## FZD6 – Frizzled-6 in Canis lupus

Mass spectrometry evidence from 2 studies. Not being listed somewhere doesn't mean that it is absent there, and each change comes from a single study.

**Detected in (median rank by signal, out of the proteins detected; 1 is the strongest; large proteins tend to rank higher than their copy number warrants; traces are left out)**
  endothelial colony-forming cells; no. 4800 of 7200 (1 study)

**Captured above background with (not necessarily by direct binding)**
  claudin 1 pull-down vs GFP alone — anti-GFP pull-downs from MDCK-C7 cells expressing tagged human claudins or GFP — 2.5x (n=4)
  claudin 11 pull-down vs GFP alone — anti-GFP pull-downs from MDCK-C7 cells expressing tagged human claudins or GFP — 7.1x (n=4)
  claudin 14 pull-down vs GFP alone — anti-GFP pull-downs from MDCK-C7 cells expressing tagged human claudins or GFP — 7.3x (n=4)
  claudin 15 pull-down vs GFP alone — anti-GFP pull-downs from MDCK-C7 cells expressing tagged human claudins or GFP — 2.4x (n=4); this study has 4 more such comparisons